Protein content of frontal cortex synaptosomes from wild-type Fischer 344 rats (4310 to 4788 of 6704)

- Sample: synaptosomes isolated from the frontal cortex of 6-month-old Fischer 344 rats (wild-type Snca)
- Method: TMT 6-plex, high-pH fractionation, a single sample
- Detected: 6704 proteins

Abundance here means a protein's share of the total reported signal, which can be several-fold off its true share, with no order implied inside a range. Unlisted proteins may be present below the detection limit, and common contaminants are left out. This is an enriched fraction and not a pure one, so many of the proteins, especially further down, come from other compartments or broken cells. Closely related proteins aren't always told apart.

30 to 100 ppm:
- A0A0G2JZP9
- A0A0G2K7H5
- Abca7, ATP-binding cassette sub-family A member 7
- Abcc4, ATP-binding cassette subfamily C member 4
- Abcf3, ATP-binding cassette sub-family F member 3
- Abhd14b, Putative protein-lysine deacylase ABHD14B
- Acin1, Apoptotic chromatin condensation inducer in the nucleus
- Adam9, ADAM9
- Aga, N(4)-(Beta-N-acetylglucosaminyl)-L-asparaginase
- Agpat1, 1-acyl-sn-glycerol-3-phosphate acyltransferase
- Alg1, Chitobiosyldiphosphodolichol beta-mannosyltransferase
- Anpep, Aminopeptidase N
- Apbb3, Amyloid-beta A4 precursor protein-binding family B member 3
- Apip, Methylthioribulose-1-phosphate dehydratase
- Apoa1, Apolipoprotein A-I
- Arl10
- Armcx2, Armadillo repeat containing, X-linked 2
- As3mt, Arsenite methyltransferase
- Asah2, Neutral ceramidase
- Asmtl, Acetylserotonin O-methyltransferase-like
- Ate1, Arginyl-tRNA--protein transferase 1
- Atg4b, Cysteine protease ATG4B
- B2m, Beta-2-microglobulin
- B3galnt1, UDP-GalNAc:beta-1,3-N-acetylgalactosaminyltransferase 1
- Bag4, BAG family molecular chaperone regulator 4
- Baz1b
- Bcap29, B-cell receptor-associated protein
- Borcs5, BLOC-1-related complex subunit 5
- C9h2orf72, Similar to human chromosome 2 open reading frame 72
- Camkmt, Calmodulin-lysine N-methyltransferase
- Cast, Calpastatin
- Cbx5, Cbx5 protein
- Cdh20, Cadherin-20
- Cdip1, Cell death-inducing p53-target protein 1
- Cdkn1b, Cyclin-dependent kinase inhibitor 1B
- Cep41, Centrosomal protein of 41 kDa
- Chchd2
- Cib1, Calcium and integrin-binding protein 1
- Cldn10, Claudin
- Clec2l, C-type lectin domain family 2 member L
- Cln8, Protein CLN8
- Coa5
- Commd4, COMM domain containing 4
- Coq7, NADPH-dependent 3-demethoxyubiquinone 3-hydroxylase, mitochondrial
- Coro6, Coronin-6
- Crp, C-reactive protein
- Ctif, Cap binding complex dependent translation initiation factor
- Cwc15, Spliceosome-associated protein CWC15 homolog
- Dctn6
- Dcxr, L-xylulose reductase
- Ddn, Dendrin
- Ddx46, Probable ATP-dependent RNA helicase DDX46
- Dipk1a, Divergent protein kinase domain 1A
- Dscaml1, Cell adhesion molecule DSCAML1
- Dtd1, D-tyrosyl-tRNA(Tyr) deacylase
- Eif3g, Eukaryotic translation initiation factor 3 subunit G
- F8a1, 40-kDa huntingtin-associated protein
- Fam114a2, Family with sequence similarity 114, member A2
- Fbrsl1, Fibrosin-like 1
- Fbxw11, F-box and WD repeat domain containing 11
- Fdx2, Ferredoxin-2, mitochondrial
- Flnc, Filamin-C
- Frs2, Fibroblast growth factor receptor substrate 2
- Fyco1, FYVE and coiled-coil domain-containing protein 1
- Gadd45gip1, Large ribosomal subunit protein mL64
- Gc, Vitamin D-binding protein
- Gca, Grancalcin
- Get4, Sad1 and UNC84 domain containing 1
- Glrx, Glutaredoxin-1
- Hist2h3c2, Histone H3.1
- Hrg, Histidine-rich glycoprotein
- Hspg2, Heparan sulfate proteoglycan 2
- Ighmbp2, DNA-binding protein SMUBP-2
- Itih2, Inter-alpha-trypsin inhibitor heavy chain 2
- Jcad, Junctional cadherin 5 associated
- Kirrel3, Kirre like nephrin family adhesion molecule 3
- Klhl5, Kelch-like family member 5
- Lemd3, Inner nuclear membrane protein Man1
- Lgi4, Leucine-rich repeat LGI family, member 4
- Lims1, LIM and senescent cell antigen-like-containing domain protein
- Lin7c, Protein lin-7 homolog C
- Lrfn1, Leucine-rich repeat and fibronectin type III domain-containing protein 1
- Lrr1, Leucine-rich repeat protein 1
- Lrrc24, Leucine-rich repeat-containing protein 24
- Magoh, Protein mago nashi homolog
- Map9, Microtubule-associated protein 9
- Mapkap1, Target of rapamycin complex 2 subunit MAPKAP1
- Mapkapk2, non-specific serine/threonine protein kinase
- Marchf5, E3 ubiquitin-protein ligase MARCHF5
- Meak7, MTOR-associated protein MEAK7
- Mrm3, Mitochondrial rRNA methyltransferase 3
- Mroh1, Maestro heat-like repeat family member 1
- Mrpl45, Large ribosomal subunit protein mL45
- Mrpl53, Large ribosomal subunit protein mL53
- Mrps21, Mitochondrial ribosomal protein S21
- Myadm, Myeloid-associated differentiation marker
- Myoc, Myocilin
- Nalcn, Sodium leak channel NALCN
- Nat8f4, N-acetyltransferase 8 (GCN5-related) family member 4
- Nek7, Serine/threonine-protein kinase Nek7
- Nlgn1, Neuroligin-1
- Nrp1, Neuropilin-1
- Nt5dc2, 5'-nucleotidase domain-containing protein 2
- Nudt21, Cleavage and polyadenylation specificity factor subunit 5
- P2rx4, P2X purinoceptor 4
- Pak6, Non-specific serine/threonine protein kinase
- Pcdhb14
- Pde6d, Retinal rod rhodopsin-sensitive cGMP 3',5'-cyclic phosphodiesterase subunit delta
- Pdf, Peptide deformylase
- Pdgfra, Platelet-derived growth factor receptor alpha
- Pex5, Peroxisomal targeting signal 1 receptor
- Pigg, Phosphatidylinositol glycan anchor biosynthesis, class G
- Pik3r2, Phosphatidylinositol 3-kinase regulatory subunit beta
- Plekhh1, Pleckstrin homology, MyTH4 and FERM domain containing H1
- Pnn, Pinin
- Psd3
- Ptgfrn, Prostaglandin F2 receptor negative regulator
- Ptms, Parathymosin
- Ptprm, Protein-tyrosine-phosphatase
- Ptprn, Receptor-type tyrosine-protein phosphatase-like N
- Ptpro, Protein-tyrosine-phosphatase
- Rab33b, small monomeric GTPase
- Rabl2, RAB, member of RAS oncogene family-like 2B
- Rac3, Rac family small GTPase 3
- Raly, RCG37353, isoform CRA_b
- Rell2, RELT-like protein 2
- Renbp, N-acylglucosamine 2-epimerase
- Ric8a, Chaperone Ric-8A
- Rnaset2, Ribonuclease T2
- Romo1, Reactive oxygen species modulator 1
- Rps2-ps42, Small ribosomal subunit protein uS5
- Rps28, Small ribosomal subunit protein eS28
- Rrm2b, ribonucleoside-diphosphate reductase
- Rufy1, RUN and FYVE domain-containing protein 1
- S100b, Protein S100-B
- Samd4b, Sterile alpha motif domain containing 4B
- Serpinc1, Antithrombin-III
- Sipa1l2, Signal-induced proliferation-associated 1-like protein 2
- Sipa1l3, Signal-induced proliferation-associated 1 like 3
- Slc1a1, Excitatory amino acid transporter 3
- Slc22a17, Solute carrier family 22 member 17
- Slc6a4, Sodium-dependent serotonin transporter
- Slc7a5, Large neutral amino acids transporter small subunit 1
- Smarca5, Smarca5 protein
- Smg6, Telomerase-binding protein EST1A
- Snta1, Alpha-1-syntrophin
- Snx32, Sorting nexin
- Sos2, SOS Ras/Rho guanine nucleotide exchange factor 2
- Srp14, Signal recognition particle 14 kDa protein
- Srsf7, RCG61762, isoform CRA_a
- Ssr1, Translocon-associated protein subunit alpha
- Stxbp2, Syntaxin-binding protein 2
- Tbc1d22b, TBC1 domain family, member 22B
- Tfip11, Tuftelin-interacting protein 11
- Tgfb1i1, Transforming growth factor beta-1-induced transcript 1 protein
- Tgfbrap1, Transforming growth factor, beta receptor associated protein 1
- Tmem106b, Transmembrane protein 106B
- Tnpo2, Transportin 2
- Tom1, Target of myb1 homolog (Chicken)
- Trim36, Tripartite motif-containing 36
- Trip11, Thyroid hormone receptor interactor 11
- Trmt1, tRNA (guanine(26)-N(2))-dimethyltransferase
- Tubg1, Tubulin gamma-1 chain
- Ube2q1, E2 ubiquitin-conjugating enzyme
- Unc45a, Protein unc-45 homolog A
- Vps4b, vesicle-fusing ATPase
- Wdr77, Methylosome protein WDR77
- Yjefn3, YjeF N-terminal domain containing 3
- Zfr, Zinc finger RNA-binding protein

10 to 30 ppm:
- 2510039O18Rikl, RIKEN cDNA 2510039O18 gene like
- Aar2
- Abcg2, Broad substrate specificity ATP-binding cassette transporter ABCG2
- Abhd5, 1-acylglycerol-3-phosphate O-acyltransferase ABHD5
- Acad11, Acyl-CoA dehydrogenase family member 11
- Actl6b, Actin-like protein 6B
- Aftph, Aftiphilin
- Agap1, Arf-GAP with GTPase, ANK repeat and PH domain-containing protein 1
- Akap8, A-kinase anchor protein 8
- Aldh1a1, Aldehyde dehydrogenase 1A1
- Anapc2, Anaphase-promoting complex subunit 2
- Anapc7, Anaphase promoting complex subunit 7
- Ankh, Mineralization regulator ANKH
- Ankle2, Ankyrin repeat and LEM domain-containing protein 2
- Ankrd13d, Ankyrin repeat domain 13D
- Ankrd44, Ankyrin repeat domain 44
- Anks1a, Ankyrin repeat and sterile alpha motif domain containing 1A
- Ano6, Anoctamin
- Ap4b1, AP complex subunit beta
- Apc2, APC regulator of WNT signaling pathway 2
- Araf, Serine/threonine-protein kinase A-Raf
- Arfip1, Arfaptin-1
- Arhgap33, Rho GTPase-activating protein 33
- Arhgef37, Rho guanine nucleotide exchange factor 37
- Armh3, Armadillo-like helical domain containing 3
- Ascc3, Activating signal cointegrator 1 complex subunit 3
- Asic2, Acid-sensing ion channel 2
- Aurkaip1
- B4galt7, Beta-1,4-galactosyltransferase
- Bbs4, Bardet-Biedl syndrome 4
- Bnip3l, BNIP3L protein
- Bri3bp, Bri3 binding protein
- Ca14, carbonic anhydrase
- Ca3, Carbonic anhydrase 3
- Cables1, Cdk5 and Abl enzyme substrate 1
- Calu, Calumenin
- Ccdc186, Coiled-coil domain containing 186
- Ccdc28a, Coiled-coil domain containing 28A
- Ccdc91, Coiled-coil domain-containing protein 91
- Ccdc92, Coiled-coil domain containing 92
- Cd248, Endosialin
- Cdk5rap1, Mitochondrial tRNA methylthiotransferase CDK5RAP1
- Cds1, Phosphatidate cytidylyltransferase 1
- Cep104, Centrosomal protein of 104 kDa
- Cers6, Ceramide synthase 6
- Chac2, Putative glutathione-specific gamma-glutamylcyclotransferase 2
- Cherp, Calcium homeostasis endoplasmic reticulum protein
- Chga, Chromogranin-A
- Clcn5, H(+)/Cl(-) exchange transporter 5
- Cnih2, Protein cornichon homolog 2
- Cnot4, CCR4-NOT transcription complex subunit 4
- Cnpy4, Canopy 4 homolog (Zebrafish)
- Cog5, Conserved oligomeric Golgi complex subunit 5
- Commd3, COMM domain-containing protein 3
- Cox16, Cytochrome c oxidase assembly protein COX16 homolog, mitochondrial
- Cox20
- Cpne2, Copine-2
- Cpsf6, Cleavage and polyadenylation specificity factor subunit 6
- Creg2, Cellular repressor of E1A-stimulated genes 2
- Crlf3, Cytokine receptor-like factor 3
- Ctsh, Pro-cathepsin H
- Cttnbp2nl, CTTNBP2 N-terminal like
- Cyp2j3, Cytochrome P450 2J3
- Dact3, Dishevelled-binding antagonist of beta-catenin 3
- Dbh, Dopamine beta-hydroxylase
- Dcaf8, DDB1- and CUL4-associated factor 8
- Dcbld2, Discoidin, CUB and LCCL domain-containing protein 2
- Dcp2, Decapping mRNA 2
- Dennd4b, DENN domain containing 4B
- Dennd5b, DENN domain containing 5B
- Dis3l, DIS3-like exonuclease 1
- Disp2, Protein dispatched homolog 2
- Dock11, Dedicator of cytokinesis 11
- Dock2, Dedicator of cytokinesis 2
- Dpp4, Dipeptidyl peptidase 4
- Dusp15, Dual specificity protein phosphatase 15
- Dynlrb1, Dynein light chain roadblock-type 1
- Eif1b, Eukaryotic translation initiation factor 1B
- Eif3k, Eukaryotic translation initiation factor 3 subunit K
- Eif6, Eukaryotic translation initiation factor 6
- Elmod2, ELMO domain containing 2
- Elp4
- Emd, Emerin
- Enpp2, Autotaxin
- Entpd1, Ectonucleoside triphosphate diphosphohydrolase 1
- Entpd5, Ectonucleoside triphosphate diphosphohydrolase 5
- Epb42
- Epn3, Epsin-3
- Evi5l, Ecotropic viral integration site 5-like
- Exosc10, Exosome complex component 10
- Extl3
- Fam13c, Family with sequence similarity 13, member C
- Fam168a, Family with sequence similarity 168, member A
- Fam184a, Family with sequence similarity 184, member A
- Fchsd2, F-BAR and double SH3 domains protein 2
- Fcsk, Fucose kinase
- Fen1, Flap endonuclease 1
- Fetub, Fetuin-B
- Fgd1
- Fig4
- Fstl1, Follistatin-related protein 1
- Fubp3, Far upstream element binding protein 3
- Fxyd7, FXYD domain-containing ion transport regulator 7
- Gabra4, Gamma-aminobutyric acid receptor subunit alpha-4
- Gale, UDP-glucose 4-epimerase
- Git2, ARF GTPase-activating protein GIT2
- Gjb6, Gap junction protein
- Gpx8, Glutathione peroxidase
- Grb14, Growth factor receptor-bound protein 14
- Grip2, Glutamate receptor-interacting protein 2
- Grm8, Metabotropic glutamate receptor 8
- Grn, Progranulin
- Grsf1, G-rich sequence factor 1
- Gstm6
- Gtf2e1, General transcription factor IIE subunit 1
- Gtf2e2, Transcription initiation factor IIE subunit beta
- Hax1, HCLS1-associated protein X-1
- Helz, Probable helicase with zinc finger domain
- Hnrnpul1, Heterogeneous nuclear ribonucleoprotein U-like 1
- Ids, Iduronate 2-sulfatase
- Inhca, Inhibitor of carbonic anhydrase
- Jagn1, Protein jagunal homolog 1
- Jakmip1, Janus kinase and microtubule-interacting protein 1
- Jpt1, Jupiter microtubule associated homolog 1
- Kcna3, Potassium voltage-gated channel subfamily A member 3
- Kcnc2, Voltage-gated potassium channel KCNC2
- Kcnip2, A-type potassium channel modulatory protein KCNIP2
- Kcnj6, G protein-activated inward rectifier potassium channel 2
- Kifc2, Kinesin-like protein
- Klhdc4, Kelch domain containing 4
- Klhl4, Kelch-like family member 4
- Kti12, Protein KTI12 homolog
- Lig3, DNA ligase
- Lin7b, Protein lin-7 homolog B
- LOC682489
- Lrfn4, Leucine-rich repeat and fibronectin type-III domain-containing protein 4
- Lrtm2, Leucine-rich repeats and transmembrane domains 2
- Lsm2, LSM2 homolog, U6 small nuclear RNA and mRNA degradation associated
- Lyrm1, LYR motif-containing protein 1
- Map3k20, Mitogen-activated protein kinase kinase kinase 20
- Map4k4, non-specific serine/threonine protein kinase
- Mapk8ip2, C-Jun-amino-terminal kinase-interacting protein 2
- Mast3, non-specific serine/threonine protein kinase
- Mdp1, Magnesium-dependent phosphatase 1
- Mindy3, Ubiquitin carboxyl-terminal hydrolase MINDY
- Mlst8, Target of rapamycin complex subunit LST8
- Mpo, Myeloperoxidase
- Mrc2, C-type mannose receptor 2
- Mrpl2, Large ribosomal subunit protein uL2m
- Mrps10, Small ribosomal subunit protein uS10m
- Mrps11, Mitochondrial ribosomal protein S11
- Mrps18b, Small ribosomal subunit protein mS40
- Mrps24, Mitochondrial ribosomal protein S24
- Mrps25, Small ribosomal subunit protein mS25
- Msto1, Protein misato homolog 1
- Mtcl1, Microtubule crosslinking factor 1
- Mtmr14, Myotubularin related protein 14
- Mtpap, Mitochondrial poly(A) polymerase
- Nap1l5, Nucleosome assembly protein 1-like 5
- Nasp, Nuclear autoantigenic sperm protein
- Ncf2, Neutrophil cytosol factor 2
- Ndufb1, NADH dehydrogenase [ubiquinone] 1 beta subcomplex subunit 1
- Nid2, Nidogen-2
- Nova1, RNA-binding protein Nova-1
- Npr1, Atrial natriuretic peptide receptor 1
- Nprl3, GATOR complex protein NPRL3
- Nptx2, Neuronal pentraxin-2
- Nt5e, 5'-nucleotidase
- Nudt5, ADP-sugar pyrophosphatase
- Nudt8
- Nup153, Nuclear pore complex protein Nup153
- Nup205, Nucleoporin 205
- Nup210, Nuclear pore membrane glycoprotein 210
- Nyap2, Neuronal tyrosine-phosphorylated phosphoinositide-3-kinase adaptor 2
- Ogfod1, Prolyl 3-hydroxylase OGFOD1
- Ogfrl1, Opioid growth factor receptor-like protein 1
- Oscp1, Protein OSCP1
- Ostm1, Osteoclastogenesis associated transmembrane protein 1
- P4htm, Transmembrane prolyl 4-hydroxylase
- Palm3, Paralemmin 3
- Palmd, Palmdelphin
- Pank1, pantothenate kinase
- Pard6b, Par-6 family cell polarity regulator beta
- Parva, Alpha-parvin
- Patl1, Protein PAT1 homolog 1
- Pcid2, PCI domain-containing protein 2
- Pcnp, PEST proteolytic signal-containing nuclear protein
- Pcnx2, Pecanex-like protein
- Pcp4l1, Pcp4l1 protein
- Pgm2, Phosphoglucomutase 2
- Pigk
- Pigo, Phosphatidylinositol glycan anchor biosynthesis, class O
- Pip5k1b, Phosphatidylinositol 4-phosphate 5-kinase type-1 beta
- Pkn2, Serine/threonine-protein kinase N2
- Plch1, Phosphoinositide phospholipase C
- Plekha1, Pleckstrin homology domain containing A1
- Plekha7, Pleckstrin homology domain containing A7
- Plekho1, Pleckstrin homology domain-containing family O member 1
- Plod3, Multifunctional procollagen lysine hydroxylase and glycosyltransferase LH3
- Polr2l, DNA-directed RNA polymerases I, II, and III subunit RPABC5
- Ppcdc, Phosphopantothenoylcysteine decarboxylase
- Ppp1r18, RGD1309543 protein
- Ppp1r3g
- Ppp2r2d, Serine/threonine-protein phosphatase 2A 55 kDa regulatory subunit B delta isoform
- Prmt3, Protein arginine N-methyltransferase 3
- Prp4k, Serine/threonine-protein kinase PRP4 homolog
- Prpf31, U4/U6 small nuclear ribonucleoprotein Prp31
- Prpf40a, Pre-mRNA-processing factor 40 homolog A
- Prpf6, Pre-mRNA-processing factor 6
- Prrt2, Proline-rich transmembrane protein 2
- Prtfdc1
- Prxl2b, Prostamide/prostaglandin F synthase
- Ptcd2, Pentatricopeptide repeat-containing protein 2, mitochondrial
- Q505I4, UPF0235 protein C15orf40 homolog
- Q6P6G2, Bombesin receptor-activated protein C6orf89 homolog
- R3hdm2, R3H domain containing 2
- Rab30, RAB30, member RAS onco family
- Rab8b, Ras-related protein Rab-8B
- Rap2a, RCG36947
- Rassf5, Ras association domain-containing protein 5
- Rbks, Ribokinase
- Rbm25, RNA binding motif protein 25
- Rgl1
- Rnf112, RING finger protein 112
- Rnf181, E3 ubiquitin-protein ligase RNF181
- Rnf31, RBR-type E3 ubiquitin transferase
- Rpl22, Large ribosomal subunit protein eL22
- Rpl36, Large ribosomal subunit protein eL36
- Rplp1, Large ribosomal subunit protein P1
- Rps26, Small ribosomal subunit protein eS26
- Rsu1, Ras suppressor protein 1
- Rtn4rl1, Reticulon-4 receptor-like 1
- Samhd1, Deoxynucleoside triphosphate triphosphohydrolase SAMHD1
- Sbno1, Protein strawberry notch homolog 1
- Sc5d, Lathosterol oxidase
- Scn3b, Sodium channel regulatory subunit beta-3
- Sdsl, Serine dehydratase-like
- Sec13, Protein SEC13 homolog
- Sec14l1, SEC14-like lipid binding 1
- Sec24a, SEC24 homolog A, COPII coat complex component
- Serpini1, Neuroserpin
- Setd1b
- Sf1, Splicing factor 1
- Sf3a3, Splicing factor 3a, subunit 3
- Sgsm3, Small G protein signaling modulator 3
- Shfl, Shiftless antiviral inhibitor of ribosomal frameshifting protein homolog
- Sik2, non-specific serine/threonine protein kinase
- Slc16a7, Monocarboxylate transporter 2
- Slc25a26, Mitochondrial S-adenosylmethionine carrier protein
- Slc44a4, Choline transporter-like protein 4
- Slc4a1ap, Solute carrier family 4 member 1 adaptor protein
- Slirp, SRA stem-loop-interacting RNA-binding protein, mitochondrial
- Smpd4, Sphingomyelin phosphodiesterase 4
- Smurf2, HECT-type E3 ubiquitin transferase
- Snap23, Synaptosomal-associated protein 23
- Snrnp70
- Snrpa, U1 small nuclear ribonucleoprotein A
- Snrpb/Snrpn, Small nuclear ribonucleoprotein-associated protein B
- Snx16, Sorting nexin-16
- Snx18, Sorting nexin
- Snx9, Sorting nexin
- Spata2, Spermatogenesis-associated protein 2
- Spata2L, Spermatogenesis associated 2-like
- Sptlc1, Serine palmitoyltransferase 1
- Srpk1, SRSF protein kinase 1
- Stau1, Double-stranded RNA-binding protein Staufen homolog 1
- Stk25, Serine/threonine-protein kinase 25
- Stx4, Syntaxin-4
- Syt6, Synaptotagmin-6
- Tap1, Antigen peptide transporter 1
- Tbcc, Tubulin folding cofactor C
- Tbk1, Serine/threonine-protein kinase TBK1
- Telo2, Telomere length regulation protein TEL2 homolog
- Thada, tRNA (32-2'-O)-methyltransferase regulator THADA
- Timm13, Mitochondrial import inner membrane translocase subunit Tim13
- Timm8b, Mitochondrial import inner membrane translocase subunit Tim8 B
- Tle3, Transducin-like enhancer protein 3
- Tmem119
- Tmem126b, Complex I assembly factor TMEM126B, mitochondrial
- Tmem67, Meckelin
- Top1, DNA topoisomerase 1
- Top3b, DNA topoisomerase
- Tor1a, Torsin-1A
- Tprkb, EKC/KEOPS complex subunit Tprkb
- Trim33, E3 ubiquitin-protein ligase TRIM33
- Ttc33
- Ttc38, Tetratricopeptide repeat protein 38
- Ttll1, Polyglutamylase complex subunit TTLL1
- Txnl4a, Thioredoxin-like protein
- Txnl4b, Thioredoxin-like protein
- U2af1l4, Splicing factor U2AF 26 kDa subunit
- Ubxn2b, UBX domain-containing protein 2B
- Usp12, Ubiquitin carboxyl-terminal hydrolase 12
- Usp34, ubiquitinyl hydrolase 1
- Usp38, Ubiquitin carboxyl-terminal hydrolase
- Vrk1, Serine/threonine-protein kinase VRK1
- Vwa5al1, von Willebrand factor A domain-containing protein 5A
- Wasf3, Wiskott-Aldrich syndrome protein family member
- Wdr35, WD repeat-containing protein 35
- Wwp2, E3 ubiquitin-protein ligase
- Xpnpep3, Xaa-Pro aminopeptidase 3
- Xrcc4
- Xrcc5, X-ray repair cross-complementing protein 5
- Xrcc6, X-ray repair cross-complementing protein 6
- Yif1b, Protein YIF1B
- Zdhhc8, Palmitoyltransferase
- Zfand1, AN1-type zinc finger protein 1
- Zfand2b, AN1-type zinc finger protein 2B
- Zfp598, RING-type E3 ubiquitin transferase
- Zfyve19, Abscission/NoCut checkpoint regulator